**Proteins of nanoparticle–condensate corona complexes exported by human HEK293 cells [1-180 of 2530]**

Human HEK293 cells took up magnetic mesoporous silica nanoparticles. In rare events these particles acquire an overlaid layer of cell-derived biomolecules, described as a condensate corona, and are then released back into the medium. The released complexes were collected from the medium by centrifugation and magnetic extraction. The producer cells were labelled with heavy-isotope lysine and arginine (SILAC), so heavy-labelled proteins in the complexes come from the cells rather than from serum.

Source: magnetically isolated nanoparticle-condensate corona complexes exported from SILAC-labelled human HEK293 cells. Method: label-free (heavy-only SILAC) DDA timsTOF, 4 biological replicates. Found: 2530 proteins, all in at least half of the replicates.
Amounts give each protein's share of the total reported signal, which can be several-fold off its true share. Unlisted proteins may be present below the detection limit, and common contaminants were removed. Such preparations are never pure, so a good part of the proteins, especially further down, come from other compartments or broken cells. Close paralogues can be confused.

H4C1 (Histone H4) [P62805]: 2.5%, annotated in: nucleus and chromosome; DDB1 (DNA damage-binding protein 1) [Q16531]: 2.4%, annotated in: cytoplasm and nucleus; HNRNPU (Heterogeneous nuclear ribonucleoprotein U) [Q00839]: 1.6%, annotated in: nucleus and chromosome; HNRNPR (Heterogeneous nuclear ribonucleoprotein R) [O43390]: 1.3%, annotated in: nucleus and microsome; SRSF3 (Serine/arginine-rich splicing factor 3) [P84103]: 1.2%, annotated in: nucleus and cytoplasm; ALYREF (THO complex subunit 4) [Q86V81]: 1.2%, annotated in: nucleus and cytoplasm; ACTB (Actin, cytoplasmic 1) [P60709]: 1.1%, annotated in: cytoplasm and cytoskeleton; ILF3 (Interleukin enhancer-binding factor 3) [Q12906]: 1.1%, annotated in: nucleus and nucleolus; RPL23A (Large ribosomal subunit protein uL23) [P62750]: 1.1%, annotated in: cytoplasm and nucleus; H3C15/H3-4/H3-3A/… (Histone H3.2) [Q71DI3]: 1.1%, annotated in: nucleus and chromosome; ACTC1/ACTA1/ACTA2/… (Actin, alpha cardiac muscle 1) [P68032]: 0.98%, annotated in: cytoplasm and cytoskeleton; SYNCRIP (Heterogeneous nuclear ribonucleoprotein Q) [O60506]: 0.94%, annotated in: cytoplasm and microsome; H2AC14/H2AC12/H2AJ/… (Histone H2A type 1-J) [Q99878]: 0.92%, annotated in: nucleus and chromosome; RPS25 (Small ribosomal subunit protein eS25) [P62851]: 0.92%, annotated in: cytoplasm; H2BC13/H2BC14/H2BC15/… (Histone H2B type 1-L) [Q99880]: 0.83%, annotated in: nucleus and chromosome; KHDRBS1 (KH domain-containing, RNA-binding, signal transduction-associated protein 1) [Q07666]: 0.81%, annotated in: nucleus and cytoplasm; H1-2 (Histone H1.2) [P16403]: 0.81%, annotated in: nucleus and chromosome; EEF1A1/EEF1A1P5 (Elongation factor 1-alpha 1) [P68104]: 0.72%, annotated in: cytoplasm and nucleus; RBMX (RNA-binding motif protein, X chromosome) [P38159]: 0.72%, annotated in: nucleus; SNRPD3 (Small nuclear ribonucleoprotein Sm D3) [P62318]: 0.7%, annotated in: cytoplasm and cytosol.
ILF2 (Interleukin enhancer-binding factor 2) [Q12905]: 0.69%, annotated in: nucleus and nucleolus; SERBP1 (SERPINE1 mRNA-binding protein 1) [Q8NC51]: 0.66%, annotated in: cytoplasm and nucleus; FUS (RNA-binding protein FUS) [P35637]: 0.64%, annotated in: nucleus; HSPA1B/HSPA1A (Heat shock 70 kDa protein 1B) [P0DMV9]: 0.64%, annotated in: cytoplasm and cytoskeleton; PDIA6 (Protein disulfide-isomerase A6) [Q15084]: 0.59%, annotated in: endoplasmic reticulum and cell membrane; RPS3A (Small ribosomal subunit protein eS1) [P61247]: 0.55%, annotated in: cytoplasm and nucleus; HSP90B1 (Endoplasmin) [P14625]: 0.53%, annotated in: endoplasmic reticulum and sarcoplasmic reticulum lumen; TUBA1B/TUBA4A (Tubulin alpha-1B chain) [P68363]: 0.51%, annotated in: cytoplasm and cytoskeleton; SNRPF (Small nuclear ribonucleoprotein F) [P62306]: 0.51%, annotated in: cytoplasm and cytosol; RPS2 (Small ribosomal subunit protein uS5) [P15880]: 0.49%, annotated in: cytoplasm and nucleus; HSP90AB1 (Heat shock protein HSP 90-beta) [P08238]: 0.49%, annotated in: cytoplasm and melanosome; RPL27A (Large ribosomal subunit protein uL15) [P46776]: 0.49%, annotated in: cytoplasm; H2BC21/H2BC3/H2BC17/… (Histone H2B type 2-E) [Q16778]: 0.49%, annotated in: nucleus and chromosome; EWSR1 (RNA-binding protein EWS) [Q01844]: 0.48%, annotated in: nucleus and cytoplasm; RPS4X/RPS4Y2 (Small ribosomal subunit protein eS4, X isoform) [P62701]: 0.45%, annotated in: cytoplasm and nucleus; ATP5F1A (ATP synthase F(1) complex subunit alpha, mitochondrial) [P25705]: 0.43%, annotated in: mitochondrion and cell membrane; NONO (Non-POU domain-containing octamer-binding protein) [Q15233]: 0.42%, annotated in: nucleus and nucleolus; HNRNPK (Heterogeneous nuclear ribonucleoprotein K) [P61978]: 0.42%, annotated in: cytoplasm and nucleus; USP7 (Ubiquitin carboxyl-terminal hydrolase 7) [Q93009]: 0.41%, annotated in: nucleus and cytoplasm; SNRPD2 (Small nuclear ribonucleoprotein Sm D2) [P62316]: 0.4%, annotated in: cytoplasm and cytosol.
NCL (Nucleolin) [P19338]: 0.4%, annotated in: nucleus and nucleolus; FBL (rRNA 2'-O-methyltransferase fibrillarin) [P22087]: 0.4%, annotated in: nucleus and nucleolus; SNRPB/SNRPN (Small nuclear ribonucleoprotein-associated proteins B and B') [P14678]: 0.39%, annotated in: cytoplasm and cytosol; VIM (Vimentin) [P08670]: 0.38%, annotated in: cytoplasm and cytoskeleton; ATP5F1B (ATP synthase F(1) complex subunit beta, mitochondrial) [P06576]: 0.38%, annotated in: mitochondrion; RPS26/RPS26P11 (Small ribosomal subunit protein eS26) [P62854]: 0.37%, annotated in: cytoplasm and cytosol; SPEN (Msx2-interacting protein) [Q96T58]: 0.37%, annotated in: nucleus; PRPF8 (Pre-mRNA-processing-splicing factor 8) [Q6P2Q9]: 0.37%, annotated in: nucleus; RPS27A/UBC (Ubiquitin-ribosomal protein eS31 fusion protein) [P62979]: 0.36%, annotated in: cytoplasm and nucleus; SNRNP70 (U1 small nuclear ribonucleoprotein 70 kDa) [P08621]: 0.34%, annotated in: nucleus and nucleoplasm; U2AF2 (Splicing factor U2AF 65 kDa subunit) [P26368]: 0.33%, annotated in: nucleus; LRRC59 (Leucine-rich repeat-containing protein 59) [Q96AG4]: 0.33%, annotated in: microsome membrane and endoplasmic reticulum; LSM14A (Protein LSM14 homolog A) [Q8ND56]: 0.32%, annotated in: cytoplasm and p-body; RPS6 (Small ribosomal subunit protein eS6) [P62753]: 0.32%, annotated in: cytoplasm and nucleus; PHB1 (Prohibitin 1) [P35232]: 0.32%, annotated in: mitochondrion and nucleus; GAPDH (Glyceraldehyde-3-phosphate dehydrogenase) [P04406]: 0.31%, annotated in: cytoplasm and cytosol; CANX (Calnexin) [P27824]: 0.31%, annotated in: endoplasmic reticulum and mitochondrion; SNRPD1 (Small nuclear ribonucleoprotein Sm D1) [P62314]: 0.31%, annotated in: cytoplasm and cytosol; SLC25A5 (ADP/ATP translocase 2) [P05141]: 0.3%, annotated in: mitochondrion and membrane; HSPA5 (Endoplasmic reticulum chaperone BiP) [P11021]: 0.3%, annotated in: endoplasmic reticulum and melanosome.
TRA2A (Transformer-2 protein homolog alpha) [Q13595]: 0.29%, annotated in: nucleus; HSPA9 (Stress-70 protein, mitochondrial) [P38646]: 0.29%, annotated in: mitochondrion and nucleus; RPL12 (Large ribosomal subunit protein uL11) [P30050]: 0.28%, annotated in: cytoplasm; MYO1C (Unconventional myosin-Ic) [O00159]: 0.28%, annotated in: cytoplasm and nucleus; SAFB (Scaffold attachment factor B1) [Q15424]: 0.28%, annotated in: nucleus; RPL36 (Large ribosomal subunit protein eL36) [Q9Y3U8]: 0.27%, annotated in: cytoplasm and cytosol; RPS8 (Small ribosomal subunit protein eS8) [P62241]: 0.27%, annotated in: cytoplasm and membrane; SLIRP (SRA stem-loop-interacting RNA-binding protein, mitochondrial) [Q9GZT3]: 0.27%, annotated in: mitochondrion and nucleus; CHTOP (Chromatin target of PRMT1 protein) [Q9Y3Y2]: 0.25%, annotated in: nucleus and nucleolus; RPL19 (Large ribosomal subunit protein eL19) [P84098]: 0.25%, annotated in: cytoplasm; LUC7L3 (Luc7-like protein 3) [O95232]: 0.25%, annotated in: nucleus; CAPRIN1 (Caprin-1) [Q14444]: 0.25%, annotated in: cytoplasm and cytoplasmic ribonucleoprotein granule; ATAD3A (ATPase family AAA domain-containing protein 3A) [Q9NVI7]: 0.25%, annotated in: mitochondrion; ATP1A1 (Sodium/potassium-transporting ATPase subunit alpha-1) [P05023]: 0.24%, annotated in: cell membrane and basolateral cell membrane; MACROH2A1 (Core histone macro-H2A.1) [O75367]: 0.23%, annotated in: nucleus and chromosome; TAF15 (TATA-binding protein-associated factor 2N) [Q92804]: 0.22%, annotated in: nucleus and cytoplasm; PARP1 (Poly [ADP-ribose] polymerase 1) [P09874]: 0.22%, annotated in: chromosome and nucleus; RPL35 (Large ribosomal subunit protein uL29) [P42766]: 0.22%, annotated in: cytoplasm; OLA1 (Obg-like ATPase 1) [Q9NTK5]: 0.21%, annotated in: cytoplasm and nucleus; RPS24 (Small ribosomal subunit protein eS24) [P62847]: 0.21%, annotated in: cytoplasm and nucleus.
ERH (Enhancer of rudimentary homolog) [P84090]: 0.21%, annotated in: nucleus; ATP5MK (ATP synthase F(0) complex subunit k, mitochondrial) [Q96IX5]: 0.21%, annotated in: mitochondrion; RPL14 (Large ribosomal subunit protein eL14) [P50914]: 0.21%, annotated in: cytoplasm; RPS5 (Small ribosomal subunit protein uS7) [P46782]: 0.21%, annotated in: cytoplasm and nucleus; RPL7 (Large ribosomal subunit protein uL30) [P18124]: 0.21%, annotated in: cytoplasm; SLC25A3 (Solute carrier family 25 member 3) [Q00325]: 0.21%, annotated in: mitochondrion; HSPD1 (60 kDa heat shock protein, mitochondrial) [P10809]: 0.2%, annotated in: mitochondrion; RPL6 (Large ribosomal subunit protein eL6) [Q02878]: 0.2%, annotated in: cytoplasm and cytosol; DDX17 (Probable ATP-dependent RNA helicase DDX17) [Q92841]: 0.2%, annotated in: nucleus and nucleolus; RPL18A (Large ribosomal subunit protein eL20) [Q02543]: 0.2%, annotated in: cytoplasm; RPL8 (Large ribosomal subunit protein uL2) [P62917]: 0.2%, annotated in: cytoplasm; RPL18 (Large ribosomal subunit protein eL18) [Q07020]: 0.19%, annotated in: cytoplasm and cytosol; RPS18 (Small ribosomal subunit protein uS13) [P62269]: 0.19%, annotated in: cytoplasm; FAM98A (Protein FAM98A) [Q8NCA5]: 0.19%; RPS27 (Small ribosomal subunit protein eS27) [P42677]: 0.19%, annotated in: cytoplasm and nucleus; LAMB1 (Laminin subunit beta-1) [P07942]: 0.19%, annotated in: secreted and extracellular space; KRT8 (Keratin, type II cytoskeletal 8) [P05787]: 0.18%, annotated in: cytoplasm and nucleus; EEF1G (Elongation factor 1-gamma) [P26641]: 0.18%; RNPS1 (RNA-binding protein with serine-rich domain 1) [Q15287]: 0.18%, annotated in: nucleus and cytoplasm; VDAC1 (Non-selective voltage-gated ion channel VDAC1) [P21796]: 0.18%, annotated in: mitochondrion and cell membrane.
RPS3 (Small ribosomal subunit protein uS3) [P23396]: 0.18%, annotated in: cytoplasm and nucleus; TUBB4B/TUBB4A/TUBB3 (Tubulin beta-4B chain) [P68371]: 0.18%, annotated in: cytoplasm and cytoskeleton; RPLP2 (Large ribosomal subunit protein P2) [P05387]: 0.18%; SRSF2 (Serine/arginine-rich splicing factor 2) [Q01130]: 0.18%, annotated in: nucleus and nucleoplasm; COX5A (Cytochrome c oxidase subunit 5A, mitochondrial) [P20674]: 0.17%, annotated in: mitochondrion; NOP56 (Nucleolar protein 56) [O00567]: 0.17%, annotated in: nucleus and nucleolus; RPL17 (Large ribosomal subunit protein uL22) [P18621]: 0.17%, annotated in: cytoplasm; P4HB (Protein disulfide-isomerase) [P07237]: 0.17%, annotated in: endoplasmic reticulum and melanosome; PHB2 (Prohibitin-2) [Q99623]: 0.17%, annotated in: mitochondrion and cytoplasm; RTCB (RNA-splicing ligase RtcB homolog) [Q9Y3I0]: 0.17%, annotated in: nucleus and cytoplasm; CALM3/CALM2/CALM1 (Calmodulin-3) [P0DP25]: 0.16%, annotated in: cytoplasm and cytoskeleton; TOMM40 (Mitochondrial import receptor subunit TOM40 homolog) [O96008]: 0.16%, annotated in: mitochondrion; MFGE8 (Lactadherin) [Q08431]: 0.16%, annotated in: membrane and secreted; RPL7A (Large ribosomal subunit protein eL8) [P62424]: 0.16%, annotated in: cytoplasm; SNRPE (Small nuclear ribonucleoprotein E) [P62304]: 0.16%, annotated in: cytoplasm and cytosol; CKAP4 (Cytoskeleton-associated protein 4) [Q07065]: 0.16%, annotated in: endoplasmic reticulum and cell membrane; HSP90AA1 (Heat shock protein HSP 90-alpha) [P07900]: 0.16%, annotated in: nucleus and cytoplasm; HNRNPL (Heterogeneous nuclear ribonucleoprotein L) [P14866]: 0.16%, annotated in: nucleus and nucleoplasm; TUBB (Tubulin beta chain) [P07437]: 0.16%, annotated in: cytoplasm and cytoskeleton; SRSF1 (Serine/arginine-rich splicing factor 1) [Q07955]: 0.16%, annotated in: cytoplasm and nucleus.
RANBP1 (Ran-specific GTPase-activating protein) [P43487]: 0.15%; RPL27 (Large ribosomal subunit protein eL27) [P61353]: 0.15%, annotated in: cytoplasm and cytosol; SNRPC (U1 small nuclear ribonucleoprotein C) [P09234]: 0.15%, annotated in: nucleus; H2AZ2/H2AZ1 (Histone H2A.V) [Q71UI9]: 0.15%, annotated in: nucleus and chromosome; BSG (Basigin) [P35613]: 0.15%, annotated in: melanosome and cell membrane; MT-CO2 (Cytochrome c oxidase subunit 2) [P00403]: 0.15%, annotated in: mitochondrion; RPS13 (Small ribosomal subunit protein uS15) [P62277]: 0.15%, annotated in: cytoplasm and nucleus; MAP4 (Microtubule-associated protein 4) [P27816]: 0.15%, annotated in: cytoplasm and cytoskeleton; RAB6A (Ras-related protein Rab-6A) [P20340]: 0.15%, annotated in: Golgi and cytoplasmic vesicle; RPL24 (Large ribosomal subunit protein eL24) [P83731]: 0.15%, annotated in: cytoplasm; SFXN1 (Sideroflexin-1) [Q9H9B4]: 0.15%, annotated in: mitochondrion; RPLP0/RPLP0P6 (Large ribosomal subunit protein uL10) [P05388]: 0.15%, annotated in: nucleus and cytoplasm; ATP2A2 (Sarcoplasmic/endoplasmic reticulum calcium ATPase 2) [P16615]: 0.14%, annotated in: endoplasmic reticulum and sarcoplasmic reticulum membrane; IMMT (MICOS complex subunit MIC60) [Q16891]: 0.14%, annotated in: mitochondrion; CALR (Calreticulin) [P27797]: 0.14%, annotated in: endoplasmic reticulum and cytoplasm; HNRNPC (Heterogeneous nuclear ribonucleoproteins C1/C2) [P07910]: 0.14%, annotated in: nucleus; RPS14 (Small ribosomal subunit protein uS11) [P62263]: 0.14%, annotated in: cytoplasm and nucleus; TMPO (Lamina-associated polypeptide 2, isoform alpha) [P42166]: 0.14%, annotated in: nucleus and chromosome; RPL36A/RPL36AL (Large ribosomal subunit protein eL42) [P83881]: 0.14%, annotated in: cytoplasm; RPL5 (Large ribosomal subunit protein uL18) [P46777]: 0.14%, annotated in: cytoplasm and nucleus.
TOP1 (DNA topoisomerase 1) [P11387]: 0.14%, annotated in: nucleus and nucleolus; NPM1 (Nucleophosmin) [P06748]: 0.14%, annotated in: nucleus and nucleolus; RAB1A (Ras-related protein Rab-1A) [P62820]: 0.13%, annotated in: Golgi and endoplasmic reticulum; RPS15A (Small ribosomal subunit protein uS8) [P62244]: 0.13%, annotated in: cytoplasm and nucleus; TUFM (Elongation factor Tu, mitochondrial) [P49411]: 0.13%, annotated in: mitochondrion; RPL13 (Large ribosomal subunit protein eL13) [P26373]: 0.13%, annotated in: cytoplasm; RPL32 (Large ribosomal subunit protein eL32) [P62910]: 0.13%, annotated in: cytoplasm; RPL22 (Large ribosomal subunit protein eL22) [P35268]: 0.13%, annotated in: cytoplasm; RPL31 (Large ribosomal subunit protein eL31) [P62899]: 0.13%, annotated in: cytoplasm; SPAG9 (C-Jun-amino-terminal kinase-interacting protein 4) [O60271]: 0.13%, annotated in: cytoplasm and perinuclear region; LUC7L2/FMC1 (Putative RNA-binding protein Luc7-like 2) [Q9Y383]: 0.13%, annotated in: nucleus and nucleoplasm; PRKCSH (Glucosidase 2 subunit beta) [P14314]: 0.13%, annotated in: endoplasmic reticulum; G3BP1 (Ras GTPase-activating protein-binding protein 1) [Q13283]: 0.13%, annotated in: cytoplasm and cytosol; TRAP1 (Heat shock protein 75 kDa, mitochondrial) [Q12931]: 0.12%, annotated in: mitochondrion; C1QBP (Complement component 1 Q subcomponent-binding protein, mitochondrial) [Q07021]: 0.12%, annotated in: mitochondrion and nucleus; NUDT21 (Cleavage and polyadenylation specificity factor subunit 5) [O43809]: 0.12%, annotated in: nucleus and cytoplasm; EDIL3 (EGF-like repeat and discoidin I-like domain-containing protein 3) [O43854]: 0.12%, annotated in: secreted; MDN1 (Midasin) [Q9NU22]: 0.12%, annotated in: nucleus and nucleolus; VDAC2 (Non-selective voltage-gated ion channel VDAC2) [P45880]: 0.12%, annotated in: mitochondrion and membrane; DHX9 (ATP-dependent RNA helicase A) [Q08211]: 0.12%, annotated in: nucleus and nucleoplasm.
PRMT1 (Protein arginine N-methyltransferase 1) [Q99873]: 0.12%, annotated in: nucleus and nucleoplasm; SAFB2 (Scaffold attachment factor B2) [Q14151]: 0.12%, annotated in: cytoplasm and nucleus; HNRNPH1 (Heterogeneous nuclear ribonucleoprotein H) [P31943]: 0.12%, annotated in: nucleus and nucleoplasm; RPS9 (Small ribosomal subunit protein uS4) [P46781]: 0.12%, annotated in: cytoplasm and nucleus; HNRNPD (Heterogeneous nuclear ribonucleoprotein D0) [Q14103]: 0.11%, annotated in: nucleus and cytoplasm; MDH2 (Malate dehydrogenase, mitochondrial) [P40926]: 0.11%, annotated in: mitochondrion; SHMT2 (Serine hydroxymethyltransferase, mitochondrial) [P34897]: 0.11%, annotated in: mitochondrion and cytoplasm; LAMA3 (Laminin subunit alpha-3) [Q16787]: 0.11%, annotated in: secreted and extracellular space; RPL11 (Large ribosomal subunit protein uL5) [P62913]: 0.11%, annotated in: nucleus and nucleolus; ECD (Protein ecdysoneless homolog) [O95905]: 0.11%, annotated in: cytoplasm and nucleus; BCLAF1 (Bcl-2-associated transcription factor 1) [Q9NYF8]: 0.11%, annotated in: cytoplasm and nucleus; SLC25A6 (ADP/ATP translocase 3) [P12236]: 0.11%, annotated in: mitochondrion and membrane; DDX5 (Probable ATP-dependent RNA helicase DDX5) [P17844]: 0.11%, annotated in: nucleus and nucleolus; SFPQ (Splicing factor, proline- and glutamine-rich) [P23246]: 0.11%, annotated in: nucleus and cytoplasm; VAMP3 (Vesicle-associated membrane protein 3) [Q15836]: 0.11%, annotated in: early endosome membrane and recycling endosome membrane; EMD (Emerin) [P50402]: 0.11%, annotated in: nucleus; HNRNPA3 (Heterogeneous nuclear ribonucleoprotein A3) [P51991]: 0.11%, annotated in: nucleus; GANAB (Neutral alpha-glucosidase AB) [Q14697]: 0.11%, annotated in: endoplasmic reticulum and Golgi; RPS15 (Small ribosomal subunit protein uS19) [P62841]: 0.11%, annotated in: cytoplasm; SSR4 (Translocon-associated protein subunit delta) [P51571]: 0.1%, annotated in: endoplasmic reticulum.

The most abundant proteins are RNA-binding and nuclear proteins: core histones, hnRNPs such as HNRNPU, HNRNPR, SYNCRIP and HNRNPK, the FET proteins FUS and EWSR1, the SR splicing factor SRSF3, Sm core proteins of the spliceosome, and many ribosomal proteins. Together this resembles RNA granule and nuclear speckle machinery. Chaperones (HSPA1A/B, HSP90AB1, endoplasmin, PDIA6) and mitochondrial ATP synthase subunits are also prominent. This is a purified particle fraction rather than whole cells, so the ranking reflects what the corona captures and not the cell's overall protein content.